# Mus musculus Calm2 (Calmodulin-2) [P0DP27]

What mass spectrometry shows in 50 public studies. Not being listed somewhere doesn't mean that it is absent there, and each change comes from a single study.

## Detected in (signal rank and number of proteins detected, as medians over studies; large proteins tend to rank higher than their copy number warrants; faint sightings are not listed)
blood basophils  #37 of 3700 (1 study)
sublingual gland  #58 of 3900 (1 study)
GT1-7 cells  #62 of 3700 (1 study)
lens  #75 of 3200 (1 study)
colon epithelial cells  #130 of 5800 (2 studies, 120 to 130)
submandibular gland  #100 of 3900 (1 study)
fibroblasts  #180 of 7900 (1 study)
colon epithelium (Mus musculus with Citrobacter rodentium)  #170 of 6300 (1 study)
embryo head  #190 of 7400 (1 study)
small mesenteric artery  #83 of 1100 (1 study)
extensor digitorum longus muscle  #120 of 1600 (1 study)
aorta  #120 of 1700 (2 studies)
flexor digitorum brevis muscle  #150 of 1700 (1 study)
CLU177 cells  #300 of 4100 (1 study)
hippocampal graft (Homo sapiens with Mus musculus)  #430 of 7600 (1 study)
lens fiber cells  #340 of 2400 (1 study)
middle cerebral artery  #240 of 1100 (1 study)
immortalized macrophages  #530 of 4900 (1 study)
Th17 cells  #670 of 6000 (1 study)
cecal contents (microbial community with Mus musculus)  #400 of 1800 (1 study)
KPK cells  #570 of 3700 (1 study)
T-cell blasts  #610 of 4100 (1 study)
gastric epithelial cells  #670 of 4400 (1 study)
NIH-3T3 cells  #660 of 4300 (3 studies, 62 to 1200)
kidney (Mus musculus with Mouse kidney parvovirus)  #560 of 2100 (1 study)
KP-1 cells  #760 of 3600 (1 study)
B16-F10 cells  #2800 of 7400 (1 study)
B cells  #2900 of 7500 (1 study)
hepatocytes  #2600 of 4100 (2 studies, 150 to 5100)
ML-1 cells  #3500 of 7000 (1 study)

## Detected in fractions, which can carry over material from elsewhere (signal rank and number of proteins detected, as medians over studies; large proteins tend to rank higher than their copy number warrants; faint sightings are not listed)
lung, extracellular vesicles  #62 of 2600 (1 study)
SCLC cells, extracellular vesicles  #65 of 2300 (1 study)
skeletal muscle, cytosol  #59 of 1500 (1 study)
cytotoxic T cells, extracellular vesicles  #74 of 1500 (1 study)
brain endothelial cells, culture medium  #110 of 2000 (1 study)
3T3-J2 fibroblasts, culture medium  #88 of 1100 (1 study)
MH-S cells, extracellular vesicles  #180 of 4300 (1 study)
T-cell blasts, exosomes  #230 of 3100 (1 study)
TKE2 cells, extracellular vesicles  #190 of 1200 (1 study)
liver, cytoplasm  #470 of 6600 (1 study)
cerebral cortex, synaptosomes  #450 of 4800 (1 study)
brown adipose tissue, mitochondria  #250 of 1500 (1 study)
T-cell blasts, T-cell immunological synaptosomes  #440 of 3300 (1 study)
retina photoreceptor segments, photoreceptor segments  #450 of 3000 (1 study)
retina outer nuclear layer, outer nuclear layer  #630 of 3200 (1 study)
striatum synaptosomes, synaptosomes  #590 of 2500 (1 study)
gastrocnemius muscle, soluble fraction  #880 of 4300 (1 study)
dermal microvascular endothelial cells, extracellular vesicles  #960 of 3300 (1 study)

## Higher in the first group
splenic CD23+ B cells from mice, purified and stimulated in vitro; TLR9 ligand added vs none, in wild-type B cells stimulated with anti-IgM and anti-CD40: 1.4x (n=4)
liver of BALB/c nude mice; SEKI melanoma xenograft cachexia vs tumour-free controls, females: 1.3x (n=2)
mouse NIH-3T3 fibroblasts; valinomycin with oleic acid vs valinomycin alone: 1.5x (n=3)

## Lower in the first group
conditioned medium of lethally irradiated mouse 3T3-J2 fibroblast feeder cells; low-quality vs standard-quality feeder layer, medium at 6 h: 1.5x (n=3)
aorta of Ldlr-deficient mice; high-fat diet vs regular chow diet, 6 months: 10x (n=4)
EpCAM+ colonic epithelial cells sorted from distal colon of C57BL/6 mice; wild-type C. rodentium-attached cells (6 dpi) vs uninfected: 1.6x (n=3)
EpCAM+ colonic epithelial cells sorted from distal colon of C57BL/6 mice; CRM12 C. rodentium-attached cells (6 dpi) vs uninfected: 1.3x (n=3)
whole lenses of postnatal day 30 C57BL/6J mice vs whole lenses of postnatal day 1 C57BL/6J mice; postnatal day 30 vs postnatal day 1, wild type: 1.3x (n=3)
mitochondria isolated from liver of adult C3H/HeJ mice; DEN-induced tumor vs nontumor tissue of DEN-treated mice: 2.9x (n=9)

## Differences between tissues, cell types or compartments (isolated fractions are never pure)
Mus musculus; outer nuclear layer vs photoreceptor segments, in control mice: 1.6x lower (n=6)
Mus musculus T-cell blasts; TIS vs parental cell lysate: 2.1x higher (n=3)
Mus musculus T-cell blasts; exosomes vs parental cell lysate: 5.2x higher (n=3)